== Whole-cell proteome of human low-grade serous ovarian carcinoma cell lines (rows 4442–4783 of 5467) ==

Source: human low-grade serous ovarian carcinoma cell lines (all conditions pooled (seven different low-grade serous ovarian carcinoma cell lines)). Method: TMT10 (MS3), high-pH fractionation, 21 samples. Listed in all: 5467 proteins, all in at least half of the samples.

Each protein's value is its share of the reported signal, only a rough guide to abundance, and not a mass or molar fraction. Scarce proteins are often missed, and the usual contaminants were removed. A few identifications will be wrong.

- APOBEC3C DNA dC->dU-editing enzyme APOBEC-3C [Q9NRW3]	5.6 ppm
- MTCL1 Microtubule cross-linking factor 1 [Q9Y4B5]	5.6 ppm
- SAP30L Histone deacetylase complex subunit SAP30L [Q9HAJ7]	5.6 ppm
- LCA5 Lebercilin [Q86VQ0]	5.6 ppm
- TTC4 Tetratricopeptide repeat protein 4 [O95801]	5.6 ppm
- LYST Lysosomal-trafficking regulator [Q99698]	5.6 ppm
- RNASEH2B Ribonuclease H2 subunit B [Q5TBB1]	5.6 ppm
- DNTTIP1 Deoxynucleotidyltransferase terminal-interacting protein 1 [Q9H147]	5.6 ppm
- DMTN Dematin [Q08495]	5.6 ppm
- TRMT1L tRNA (guanine(27)-N(2))-dimethyltransferase [Q7Z2T5]	5.6 ppm
- UNC119B Protein unc-119 homolog B [A6NIH7]	5.5 ppm
- RB1 Retinoblastoma-associated protein [P06400]	5.5 ppm
- MRM1 rRNA methyltransferase 1, mitochondrial [Q6IN84]	5.5 ppm
- CYBA Cytochrome b-245 light chain [P13498]	5.5 ppm
- CST3 Cystatin-C [P01034]	5.5 ppm
- LMF2 Lipase maturation factor 2 [Q9BU23]	5.5 ppm
- CIITA MHC class II transactivator [P33076]	5.5 ppm
- ERCC2 General transcription and DNA repair factor IIH helicase subunit XPD [P18074]	5.5 ppm
- BCAT2 Branched-chain-amino-acid aminotransferase, mitochondrial [O15382]	5.5 ppm
- PI4KB Phosphatidylinositol 4-kinase beta [Q9UBF8]	5.5 ppm
- TCF20 Transcription factor 20 [Q9UGU0]	5.5 ppm
- INIP SOSS complex subunit C [Q9NRY2]	5.5 ppm
- CDK2AP1 Cyclin-dependent kinase 2-associated protein 1 [O14519]	5.5 ppm
- SAMD9 Sterile alpha motif domain-containing protein 9 [Q5K651]	5.5 ppm
- PSME3IP1 PSME3-interacting protein [Q9GZU8]	5.5 ppm
- UXS1 UDP-glucuronic acid decarboxylase 1 [Q8NBZ7]	5.5 ppm
- BST2 Bone marrow stromal antigen 2 [Q10589]	5.5 ppm
- COBL Protein cordon-bleu [O75128]	5.5 ppm
- NSL1 Kinetochore-associated protein NSL1 homolog [Q96IY1]	5.5 ppm
- VPS26B Vacuolar protein sorting-associated protein 26B [Q4G0F5]	5.4 ppm
- NCAM1 Neural cell adhesion molecule 1 [P13591]	5.4 ppm
- INTS1 Integrator complex subunit 1 [Q8N201]	5.4 ppm
- AVL9 Late secretory pathway protein AVL9 homolog [Q8NBF6]	5.4 ppm
- XIRP1 Xin actin-binding repeat-containing protein 1 [Q702N8]	5.4 ppm
- HPF1 Histone PARylation factor 1 [Q9NWY4]	5.4 ppm
- GSK3A Glycogen synthase kinase-3 alpha [P49840]	5.4 ppm
- GGT1 Glutathione hydrolase 1 proenzyme [P19440]	5.4 ppm
- RNF185 E3 ubiquitin-protein ligase RNF185 [Q96GF1]	5.4 ppm
- MEAF6 Chromatin modification-related protein MEAF6 [Q9HAF1]	5.4 ppm
- RGCC Regulator of cell cycle RGCC [Q9H4X1]	5.4 ppm
- CYB5R2 NADH-cytochrome b5 reductase 2 [Q6BCY4]	5.4 ppm
- TCF25 Ribosome quality control complex subunit TCF25 [Q9BQ70]	5.3 ppm
- MT1X Metallothionein-1X [P80297]	5.3 ppm
- APTX Aprataxin [Q7Z2E3]	5.3 ppm
- TRPM4 Transient receptor potential cation channel subfamily M member 4 [Q8TD43]	5.3 ppm
- MED10 Mediator of RNA polymerase II transcription subunit 10 [Q9BTT4]	5.3 ppm
- DERL1 Derlin-1 [Q9BUN8]	5.3 ppm
- RNASEH2C Ribonuclease H2 subunit C [Q8TDP1]	5.3 ppm
- SACS Sacsin [Q9NZJ4]	5.3 ppm
- BICC1 Protein bicaudal C homolog 1 [Q9H694]	5.3 ppm
- SMIM20 Small integral membrane protein 20 [Q8N5G0]	5.3 ppm
- INTS4 Integrator complex subunit 4 [Q96HW7]	5.3 ppm
- MPHOSPH8 M-phase phosphoprotein 8 [Q99549]	5.3 ppm
- CD14 Monocyte differentiation antigen CD14 [P08571]	5.3 ppm
- IGFBP2 Insulin-like growth factor-binding protein 2 [P18065]	5.3 ppm
- USP32 Ubiquitin carboxyl-terminal hydrolase 32 [Q8NFA0]	5.3 ppm
- ZNF735 Zinc finger protein 735 [P0CB33]	5.3 ppm
- MTG1 Mitochondrial ribosome-associated GTPase 1 [Q9BT17]	5.3 ppm
- SLC30A9 Proton-coupled zinc antiporter SLC30A9, mitochondrial [Q6PML9]	5.3 ppm
- CDK4 Cyclin-dependent kinase 4 [P11802]	5.2 ppm
- TAPT1 Transmembrane anterior posterior transformation protein 1 homolog [Q6NXT6]	5.2 ppm
- NAB2 NGFI-A-binding protein 2 [Q15742]	5.2 ppm
- ADD2 Beta-adducin [P35612]	5.2 ppm
- ZFAND5 AN1-type zinc finger protein 5 [O76080]	5.2 ppm
- GALT Galactose-1-phosphate uridylyltransferase [P07902]	5.2 ppm
- CKS1B Cyclin-dependent kinases regulatory subunit 1 [P61024]	5.2 ppm
- KLHDC4 Kelch domain-containing protein 4 [Q8TBB5]	5.2 ppm
- MIB2 E3 ubiquitin-protein ligase MIB2 [Q96AX9]	5.2 ppm
- RAB23 Ras-related protein Rab-23 [Q9ULC3]	5.2 ppm
- POLR2C DNA-directed RNA polymerase II subunit RPB3 [P19387]	5.2 ppm
- CDC42EP4 Cdc42 effector protein 4 [Q9H3Q1]	5.2 ppm
- TRRAP Transformation/transcription domain-associated protein [Q9Y4A5]	5.2 ppm
- SMG9 Nonsense-mediated mRNA decay factor SMG9 [Q9H0W8]	5.1 ppm
- ELL RNA polymerase II elongation factor ELL [P55199]	5.1 ppm
- RPP30 Ribonuclease P protein subunit p30 [P78346]	5.1 ppm
- LYRM2 LYR motif-containing protein 2 [Q9NU23]	5.1 ppm
- ADAM15 Disintegrin and metalloproteinase domain-containing protein 15 [Q13444]	5.1 ppm
- NABP2 SOSS complex subunit B1 [Q9BQ15]	5.1 ppm
- SMG8 Nonsense-mediated mRNA decay factor SMG8 [Q8ND04]	5.1 ppm
- COPS7A COP9 signalosome complex subunit 7a [Q9UBW8]	5.1 ppm
- DCTN6 Dynactin subunit 6 [O00399]	5.1 ppm
- MPHOSPH6 M-phase phosphoprotein 6 [Q99547]	5.1 ppm
- PHACTR2 Phosphatase and actin regulator 2 [O75167]	5.1 ppm
- VPS16 Vacuolar protein sorting-associated protein 16 homolog [Q9H269]	5.1 ppm
- MCAM Cell surface glycoprotein MUC18 [P43121]	5.1 ppm
- CDC42EP3 Cdc42 effector protein 3 [Q9UKI2]	5.1 ppm
- SBF1 Myotubularin-related protein 5 [O95248]	5.1 ppm
- TOX4 TOX high mobility group box family member 4 [O94842]	5.1 ppm
- CYTH3 Cytohesin-3 [O43739]	5.1 ppm
- GTF3C4 General transcription factor 3C polypeptide 4 [Q9UKN8]	5.1 ppm
- SLC25A15 Mitochondrial ornithine transporter 1 [Q9Y619]	5.1 ppm
- RUFY2 RUN and FYVE domain-containing protein 2 [Q8WXA3]	5.1 ppm
- NFIC Nuclear factor 1 C-type [P08651]	5.1 ppm
- PSMG2 Proteasome assembly chaperone 2 [Q969U7]	5.1 ppm
- RAB4A Ras-related protein Rab-4A [P20338]	5 ppm
- ALDH3B1 Aldehyde dehydrogenase family 3 member B1 [P43353]	5 ppm
- L3HYPDH Trans-3-hydroxy-L-proline dehydratase [Q96EM0]	5 ppm
- ORC2 Origin recognition complex subunit 2 [Q13416]	5 ppm
- USP6 Ubiquitin carboxyl-terminal hydrolase 6 [P35125]	5 ppm
- BRD8 Bromodomain-containing protein 8 [Q9H0E9]	5 ppm
- UTP15 U3 small nucleolar RNA-associated protein 15 homolog [Q8TED0]	5 ppm
- USP40 Ubiquitin carboxyl-terminal hydrolase 40 [Q9NVE5]	5 ppm
- C1orf122 Uncharacterized protein C1orf122 [Q6ZSJ8]	5 ppm
- ANXA8L1 Annexin A8-like protein 1 [Q5VT79]	5 ppm
- MAP3K5 Mitogen-activated protein kinase kinase kinase 5 [Q99683]	5 ppm
- KIAA1191 Putative monooxygenase p33MONOX [Q96A73]	5 ppm
- CHD1 Chromodomain-helicase-DNA-binding protein 1 [O14646]	5 ppm
- TMCC3 Transmembrane and coiled-coil domain protein 3 [Q9ULS5]	5 ppm
- CBX8 Chromobox protein homolog 8 [Q9HC52]	5 ppm
- YTHDC2 3'-5' RNA helicase YTHDC2 [Q9H6S0]	5 ppm
- SH2B1 SH2B adapter protein 1 [Q9NRF2]	5 ppm
- IRF3 Interferon regulatory factor 3 [Q14653]	5 ppm
- TSEN34 tRNA-splicing endonuclease subunit Sen34 [Q9BSV6]	5 ppm
- PSMG1 Proteasome assembly chaperone 1 [O95456]	5 ppm
- ZZEF1 Zinc finger ZZ-type and EF-hand domain-containing protein 1 [O43149]	4.9 ppm
- GOLPH3L Golgi phosphoprotein 3-like [Q9H4A5]	4.9 ppm
- PIEZO1 Piezo-type mechanosensitive ion channel component 1 [Q92508]	4.9 ppm
- POMK Protein O-mannose kinase [Q9H5K3]	4.9 ppm
- CRADD Death domain-containing protein CRADD [P78560]	4.9 ppm
- RPTOR Regulatory-associated protein of mTOR [Q8N122]	4.9 ppm
- CTNNAL1 Alpha-catulin [Q9UBT7]	4.9 ppm
- KIAA1755 Uncharacterized protein KIAA1755 [Q5JYT7]	4.9 ppm
- SIRT6 NAD-dependent protein deacylase sirtuin-6 [Q8N6T7]	4.9 ppm
- DNAJC17 DnaJ homolog subfamily C member 17 [Q9NVM6]	4.9 ppm
- UBE2F NEDD8-conjugating enzyme UBE2F [Q969M7]	4.9 ppm
- RBMS3 RNA-binding motif, single-stranded-interacting protein 3 [Q6XE24]	4.8 ppm
- ATF7IP Activating transcription factor 7-interacting protein 1 [Q6VMQ6]	4.8 ppm
- CLIP4 CAP-Gly domain-containing linker protein 4 [Q8N3C7]	4.8 ppm
- NFYB Nuclear transcription factor Y subunit beta [P25208]	4.8 ppm
- GDAP2 Ganglioside-induced differentiation-associated protein 2 [Q9NXN4]	4.8 ppm
- ZMYM3 Zinc finger MYM-type protein 3 [Q14202]	4.8 ppm
- GTF2H2 General transcription factor IIH subunit 2 [Q13888]	4.8 ppm
- UBASH3B Ubiquitin-associated and SH3 domain-containing protein B [Q8TF42]	4.8 ppm
- EFCAB14 EF-hand calcium-binding domain-containing protein 14 [O75071]	4.8 ppm
- NUDT8 Mitochondrial coenzyme A diphosphatase NUDT8 [Q8WV74]	4.8 ppm
- N4BP2 NEDD4-binding protein 2 [Q86UW6]	4.8 ppm
- CYHR1 Cysteine and histidine-rich protein 1 [Q6ZMK1]	4.8 ppm
- UGCG Ceramide glucosyltransferase [Q16739]	4.8 ppm
- SPATS2 Spermatogenesis-associated serine-rich protein 2 [Q86XZ4]	4.8 ppm
- P3H2 Prolyl 3-hydroxylase 2 [Q8IVL5]	4.8 ppm
- ZNF574 Zinc finger protein 574 [Q6ZN55]	4.8 ppm
- JHY Jhy protein homolog [Q6NUN7]	4.8 ppm
- DNAH6 Dynein axonemal heavy chain 6 [Q9C0G6]	4.8 ppm
- RLIG1 RNA ligase 1 [Q8N999]	4.8 ppm
- QRSL1 Glutamyl-tRNA(Gln) amidotransferase subunit A, mitochondrial [Q9H0R6]	4.8 ppm
- MCM3AP Germinal-center associated nuclear protein [O60318]	4.7 ppm
- NDC80 Kinetochore protein NDC80 homolog [O14777]	4.7 ppm
- ZCRB1 Zinc finger CCHC-type and RNA-binding motif-containing protein 1 [Q8TBF4]	4.7 ppm
- SAMD4A Protein Smaug homolog 1 [Q9UPU9]	4.7 ppm
- DOCK1 Dedicator of cytokinesis protein 1 [Q14185]	4.7 ppm
- GINS3 DNA replication complex GINS protein PSF3 [Q9BRX5]	4.7 ppm
- ZBTB38 Zinc finger and BTB domain-containing protein 38 [Q8NAP3]	4.7 ppm
- TASOR Protein TASOR [Q9UK61]	4.7 ppm
- CMTM6 CKLF-like MARVEL transmembrane domain-containing protein 6 [Q9NX76]	4.7 ppm
- KCNU1 Potassium channel subfamily U member 1 [A8MYU2]	4.7 ppm
- STX17 Syntaxin-17 [P56962]	4.6 ppm
- SPCS1 Signal peptidase complex subunit 1 [Q9Y6A9]	4.6 ppm
- SPC24 Kinetochore protein Spc24 [Q8NBT2]	4.6 ppm
- KIDINS220 Kinase D-interacting substrate of 220 kDa [Q9ULH0]	4.6 ppm
- DNAJB2 DnaJ homolog subfamily B member 2 [P25686]	4.6 ppm
- CYRIA CYFIP-related Rac1 interactor A [Q9H0Q0]	4.6 ppm
- PDCD2L Programmed cell death protein 2-like [Q9BRP1]	4.6 ppm
- CUL7 Cullin-7 [Q14999]	4.6 ppm
- CTH Cystathionine gamma-lyase [P32929]	4.6 ppm
- VPS50 Syndetin [Q96JG6]	4.6 ppm
- ARHGAP21 Rho GTPase-activating protein 21 [Q5T5U3]	4.6 ppm
- GTF3C2 General transcription factor 3C polypeptide 2 [Q8WUA4]	4.6 ppm
- ADIRF Adipogenesis regulatory factor [Q15847]	4.6 ppm
- EFNB1 Ephrin-B1 [P98172]	4.6 ppm
- FDFT1 Squalene synthase [P37268]	4.6 ppm
- CCNB1 G2/mitotic-specific cyclin-B1 [P14635]	4.6 ppm
- USP6NL USP6 N-terminal-like protein [Q92738]	4.6 ppm
- ZNF668 Zinc finger protein 668 [Q96K58]	4.6 ppm
- CHTF18 Chromosome transmission fidelity protein 18 homolog [Q8WVB6]	4.5 ppm
- LRRN4 Leucine-rich repeat neuronal protein 4 [Q8WUT4]	4.5 ppm
- CORO2A Coronin-2A [Q92828]	4.5 ppm
- FOXA1 Hepatocyte nuclear factor 3-alpha [P55317]	4.5 ppm
- PHF2 Lysine-specific demethylase PHF2 [O75151]	4.5 ppm
- ARL2BP ADP-ribosylation factor-like protein 2-binding protein [Q9Y2Y0]	4.5 ppm
- MX1 Interferon-induced GTP-binding protein Mx1 [P20591]	4.5 ppm
- DAB2IP Disabled homolog 2-interacting protein [Q5VWQ8]	4.5 ppm
- TUFT1 Tuftelin [Q9NNX1]	4.5 ppm
- OSTM1 Osteopetrosis-associated transmembrane protein 1 [Q86WC4]	4.5 ppm
- ROS1 Proto-oncogene tyrosine-protein kinase ROS [P08922]	4.5 ppm
- WDR91 WD repeat-containing protein 91 [A4D1P6]	4.5 ppm
- GTF3C3 General transcription factor 3C polypeptide 3 [Q9Y5Q9]	4.5 ppm
- ZMYM4 Zinc finger MYM-type protein 4 [Q5VZL5]	4.4 ppm
- MRPL48 Large ribosomal subunit protein mL48 [Q96GC5]	4.4 ppm
- UBE2B Ubiquitin-conjugating enzyme E2 B [P63146]	4.4 ppm
- MED4 Mediator of RNA polymerase II transcription subunit 4 [Q9NPJ6]	4.4 ppm
- ARHGEF37 Rho guanine nucleotide exchange factor 37 [A1IGU5]	4.4 ppm
- TIMP1 Metalloproteinase inhibitor 1 [P01033]	4.4 ppm
- STING1 Stimulator of interferon genes protein [Q86WV6]	4.4 ppm
- ANAPC4 Anaphase-promoting complex subunit 4 [Q9UJX5]	4.4 ppm
- WDR6 tRNA (34-2'-O)-methyltransferase regulator WDR6 [Q9NNW5]	4.4 ppm
- MRC2 C-type mannose receptor 2 [Q9UBG0]	4.4 ppm
- SYK Tyrosine-protein kinase SYK [P43405]	4.4 ppm
- TNK1 Non-receptor tyrosine-protein kinase TNK1 [Q13470]	4.4 ppm
- SSNA1 Microtubule nucleation factor SSNA1 [O43805]	4.4 ppm
- CNOT9 CCR4-NOT transcription complex subunit 9 [Q92600]	4.4 ppm
- CDKN2AIPNL CDKN2AIP N-terminal-like protein [Q96HQ2]	4.4 ppm
- RAB8B Ras-related protein Rab-8B [Q92930]	4.4 ppm
- VPS52 Vacuolar protein sorting-associated protein 52 homolog [Q8N1B4]	4.3 ppm
- TRAPPC5 Trafficking protein particle complex subunit 5 [Q8IUR0]	4.3 ppm
- ATP11C Phospholipid-transporting ATPase IG [Q8NB49]	4.3 ppm
- BRD1 Bromodomain-containing protein 1 [O95696]	4.3 ppm
- GALNT5 Polypeptide N-acetylgalactosaminyltransferase 5 [Q7Z7M9]	4.3 ppm
- PRR3 Proline-rich protein 3 [P79522]	4.3 ppm
- TRAF7 E3 ubiquitin-protein ligase TRAF7 [Q6Q0C0]	4.3 ppm
- TAF7 Transcription initiation factor TFIID subunit 7 [Q15545]	4.3 ppm
- MED1 Mediator of RNA polymerase II transcription subunit 1 [Q15648]	4.3 ppm
- SLC9A5 Sodium/hydrogen exchanger 5 [Q14940]	4.3 ppm
- NKIRAS2 NF-kappa-B inhibitor-interacting Ras-like protein 2 [Q9NYR9]	4.3 ppm
- ZNF143 Zinc finger protein 143 [P52747]	4.3 ppm
- NUP43 Nucleoporin Nup43 [Q8NFH3]	4.3 ppm
- MTPAP Poly(A) RNA polymerase, mitochondrial [Q9NVV4]	4.3 ppm
- VPS18 Vacuolar protein sorting-associated protein 18 homolog [Q9P253]	4.3 ppm
- ABCB7 Iron-sulfur clusters transporter ABCB7, mitochondrial [O75027]	4.3 ppm
- LTN1 E3 ubiquitin-protein ligase listerin [O94822]	4.3 ppm
- PRIM2 DNA primase large subunit [P49643]	4.3 ppm
- GOLGA7 Golgin subfamily A member 7 [Q7Z5G4]	4.2 ppm
- ERLEC1 Endoplasmic reticulum lectin 1 [Q96DZ1]	4.2 ppm
- AGPAT1 1-acyl-sn-glycerol-3-phosphate acyltransferase alpha [Q99943]	4.2 ppm
- DBF4 Protein DBF4 homolog A [Q9UBU7]	4.2 ppm
- JCAD Junctional cadherin 5-associated protein [Q9P266]	4.2 ppm
- TRAFD1 TRAF-type zinc finger domain-containing protein 1 [O14545]	4.2 ppm
- SLC39A10 Zinc transporter ZIP10 [Q9ULF5]	4.2 ppm
- CADM4 Cell adhesion molecule 4 [Q8NFZ8]	4.2 ppm
- PIK3C2A Phosphatidylinositol 4-phosphate 3-kinase C2 domain-containing subunit alpha [O00443]	4.2 ppm
- APBA1 Amyloid-beta A4 precursor protein-binding family A member 1 [Q02410]	4.2 ppm
- JMJD6 Bifunctional arginine demethylase and lysyl-hydroxylase JMJD6 [Q6NYC1]	4.2 ppm
- RFT1 Man(5)GlcNAc(2)-PP-dolichol translocation protein RFT1 [Q96AA3]	4.2 ppm
- ESS2 Splicing factor ESS-2 homolog [Q96DF8]	4.2 ppm
- AJUBA LIM domain-containing protein ajuba [Q96IF1]	4.2 ppm
- USP36 Ubiquitin carboxyl-terminal hydrolase 36 [Q9P275]	4.2 ppm
- NRBF2 Nuclear receptor-binding factor 2 [Q96F24]	4.2 ppm
- CPQ Carboxypeptidase Q [Q9Y646]	4.2 ppm
- HSP90AA4P Putative heat shock protein HSP 90-alpha A4 [Q58FG1]	4.1 ppm
- TNC Tenascin [P24821]	4.1 ppm
- RASSF7 Ras association domain-containing protein 7 [Q02833]	4.1 ppm
- RANBP6 Ran-binding protein 6 [O60518]	4.1 ppm
- BRAP BRCA1-associated protein [Q7Z569]	4.1 ppm
- RNF14 E3 ubiquitin-protein ligase RNF14 [Q9UBS8]	4.1 ppm
- POGLUT1 Protein O-glucosyltransferase 1 [Q8NBL1]	4.1 ppm
- TXNDC15 Thioredoxin domain-containing protein 15 [Q96J42]	4.1 ppm
- PEF1 Peflin [Q9UBV8]	4.1 ppm
- BRD7 Bromodomain-containing protein 7 [Q9NPI1]	4.1 ppm
- OSGEPL1 tRNA N6-adenosine threonylcarbamoyltransferase, mitochondrial [Q9H4B0]	4.1 ppm
- CPNE2 Copine-2 [Q96FN4]	4.1 ppm
- C9orf50 Uncharacterized protein C9orf50 [Q5SZB4]	4.1 ppm
- CHAF1B Chromatin assembly factor 1 subunit B [Q13112]	4 ppm
- NLRX1 NLR family member X1 [Q86UT6]	4 ppm
- SENP5 Sentrin-specific protease 5 [Q96HI0]	4 ppm
- POFUT2 GDP-fucose protein O-fucosyltransferase 2 [Q9Y2G5]	4 ppm
- C19orf25 UPF0449 protein C19orf25 [Q9UFG5]	4 ppm
- RXRB Retinoic acid receptor RXR-beta [P28702]	4 ppm
- B3GAT3 Galactosylgalactosylxylosylprotein 3-beta-glucuronosyltransferase 3 [O94766]	4 ppm
- ZFYVE16 Zinc finger FYVE domain-containing protein 16 [Q7Z3T8]	4 ppm
- BORCS5 BLOC-1-related complex subunit 5 [Q969J3]	4 ppm
- DLG3 Disks large homolog 3 [Q92796]	4 ppm
- LYRM1 LYR motif-containing protein 1 [O43325]	4 ppm
- TUT1 Speckle targeted PIP5K1A-regulated poly(A) polymerase [Q9H6E5]	4 ppm
- CYBRD1 Plasma membrane ascorbate-dependent reductase CYBRD1 [Q53TN4]	4 ppm
- MRGBP MRG/MORF4L-binding protein [Q9NV56]	4 ppm
- AKAP1 A-kinase anchor protein 1, mitochondrial [Q92667]	4 ppm
- DCAF7 DDB1- and CUL4-associated factor 7 [P61962]	4 ppm
- TPRG1L Tumor protein p63-regulated gene 1-like protein [Q5T0D9]	4 ppm
- SLC15A4 Solute carrier family 15 member 4 [Q8N697]	4 ppm
- MED28 Mediator of RNA polymerase II transcription subunit 28 [Q9H204]	4 ppm
- WDR37 WD repeat-containing protein 37 [Q9Y2I8]	3.9 ppm
- CCN2 CCN family member 2 [P29279]	3.9 ppm
- CASKIN2 Caskin-2 [Q8WXE0]	3.9 ppm
- EIF4G3 Eukaryotic translation initiation factor 4 gamma 3 [O43432]	3.9 ppm
- COMMD1 COMM domain-containing protein 1 [Q8N668]	3.9 ppm
- NFRKB Nuclear factor related to kappa-B-binding protein [Q6P4R8]	3.9 ppm
- PYGO2 Pygopus homolog 2 [Q9BRQ0]	3.9 ppm
- RBM38 RNA-binding protein 38 [Q9H0Z9]	3.9 ppm
- SCRN3 Secernin-3 [Q0VDG4]	3.9 ppm
- CCDC154 Coiled-coil domain-containing protein 154 [A6NI56]	3.9 ppm
- ATF7 Cyclic AMP-dependent transcription factor ATF-7 [P17544]	3.9 ppm
- CRNKL1 Crooked neck-like protein 1 [Q9BZJ0]	3.9 ppm
- CDC40 Pre-mRNA-processing factor 17 [O60508]	3.9 ppm
- TNRC6B Trinucleotide repeat-containing gene 6B protein [Q9UPQ9]	3.9 ppm
- METTL1 tRNA (guanine-N(7)-)-methyltransferase [Q9UBP6]	3.8 ppm
- USP16 Ubiquitin carboxyl-terminal hydrolase 16 [Q9Y5T5]	3.8 ppm
- TRAPPC1 Trafficking protein particle complex subunit 1 [Q9Y5R8]	3.8 ppm
- SEPTIN6 Septin-6 [Q14141]	3.8 ppm
- GNPTG N-acetylglucosamine-1-phosphotransferase subunit gamma [Q9UJJ9]	3.8 ppm
- CKAP2 Cytoskeleton-associated protein 2 [Q8WWK9]	3.8 ppm
- RNF7 RING-box protein 2 [Q9UBF6]	3.8 ppm
- VEZT Vezatin [Q9HBM0]	3.8 ppm
- RPS19BP1 Active regulator of SIRT1 [Q86WX3]	3.8 ppm
- MBD3 Methyl-CpG-binding domain protein 3 [O95983]	3.8 ppm
- ZWILCH Protein zwilch homolog [Q9H900]	3.8 ppm
- TRPT1 tRNA 2'-phosphotransferase 1 [Q86TN4]	3.8 ppm
- GALM Galactose mutarotase [Q96C23]	3.8 ppm
- POM121 Nuclear envelope pore membrane protein POM 121 [Q96HA1]	3.8 ppm
- GRAMD1A Protein Aster-A [Q96CP6]	3.8 ppm
- HLA-DRA HLA class II histocompatibility antigen, DR alpha chain [P01903]	3.8 ppm
- CCDC59 Thyroid transcription factor 1-associated protein 26 [Q9P031]	3.8 ppm
- CYP20A1 Cytochrome P450 20A1 [Q6UW02]	3.8 ppm
- ING4 Inhibitor of growth protein 4 [Q9UNL4]	3.8 ppm
- VPS8 Vacuolar protein sorting-associated protein 8 homolog [Q8N3P4]	3.8 ppm
- WAC WW domain-containing adapter protein with coiled-coil [Q9BTA9]	3.8 ppm
- SUGP1 SURP and G-patch domain-containing protein 1 [Q8IWZ8]	3.8 ppm
- THOC7 THO complex subunit 7 [Q6I9Y2]	3.8 ppm
- TMCO3 Transmembrane and coiled-coil domain-containing protein 3 [Q6UWJ1]	3.7 ppm
- C16orf96 Uncharacterized protein C16orf96 [A6NNT2]	3.7 ppm
- STX18 Syntaxin-18 [Q9P2W9]	3.7 ppm
- GTF2H1 General transcription factor IIH subunit 1 [P32780]	3.7 ppm
- SLC1A5 Neutral amino acid transporter B(0) [Q15758]	3.7 ppm
- MMGT1 ER membrane protein complex subunit 5 [Q8N4V1]	3.7 ppm
- CTSV Cathepsin L2 [O60911]	3.7 ppm
- ATP13A3 Polyamine-transporting ATPase 13A3 [Q9H7F0]	3.7 ppm
- RDH10 Retinol dehydrogenase 10 [Q8IZV5]	3.7 ppm
- MTMR12 Myotubularin-related protein 12 [Q9C0I1]	3.7 ppm
- CNPY4 Protein canopy homolog 4 [Q8N129]	3.7 ppm
- SMARCAL1 SWI/SNF-related matrix-associated actin-dependent regulator of chromatin subfamily A-like protein 1 [Q9NZC9]	3.7 ppm
- RNASEL 2-5A-dependent ribonuclease [Q05823]	3.7 ppm
- ACSF3 Malonate--CoA ligase ACSF3, mitochondrial [Q4G176]	3.7 ppm
- PRSS8 Prostasin [Q16651]	3.7 ppm
- SORT1 Sortilin [Q99523]	3.7 ppm
- IRAK4 Interleukin-1 receptor-associated kinase 4 [Q9NWZ3]	3.7 ppm
- SPAG5 Sperm-associated antigen 5 [Q96R06]	3.7 ppm
- ENPP4 Bis(5'-adenosyl)-triphosphatase ENPP4 [Q9Y6X5]	3.6 ppm
- MEA1 Male-enhanced antigen 1 [Q16626]	3.6 ppm
- DHX8 ATP-dependent RNA helicase DHX8 [Q14562]	3.6 ppm
- ELF2 ETS-related transcription factor Elf-2 [Q15723]	3.6 ppm
- LRCH3 DISP complex protein LRCH3 [Q96II8]	3.6 ppm
- CRTC1 CREB-regulated transcription coactivator 1 [Q6UUV9]	3.6 ppm
- THNSL1 Threonine synthase-like 1 [Q8IYQ7]	3.6 ppm
- MAP4K3 Mitogen-activated protein kinase kinase kinase kinase 3 [Q8IVH8]	3.6 ppm
- KIFC1 Kinesin-like protein KIFC1 [Q9BW19]	3.6 ppm
- CENPB Major centromere autoantigen B [P07199]	3.6 ppm
- DNAH11 Dynein axonemal heavy chain 11 [Q96DT5]	3.6 ppm
- STARD10 START domain-containing protein 10 [Q9Y365]	3.6 ppm
- DHODH Dihydroorotate dehydrogenase (quinone), mitochondrial [Q02127]	3.6 ppm
- ARMCX2 Armadillo repeat-containing X-linked protein 2 [Q7L311]	3.6 ppm
- RACGAP1 Rac GTPase-activating protein 1 [Q9H0H5]	3.6 ppm
- MZT2B Mitotic-spindle organizing protein 2B [Q6NZ67]	3.6 ppm
- BAZ2A Bromodomain adjacent to zinc finger domain protein 2A [Q9UIF9]	3.6 ppm
- PHF8 Histone lysine demethylase PHF8 [Q9UPP1]	3.6 ppm